## SNX5, Sorting nexin 5, Felis catus

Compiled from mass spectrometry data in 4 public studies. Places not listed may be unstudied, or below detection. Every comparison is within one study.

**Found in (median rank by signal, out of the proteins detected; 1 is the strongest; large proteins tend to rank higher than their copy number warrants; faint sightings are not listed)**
renal cortex — #740 of 2600 (1 study)
oocytes — #900 of 3200 (1 study)
renal medulla — #900 of 2400 (1 study)
brain — #830 of 1300 (1 study)
connective tissue — #1100 of 1800 (1 study)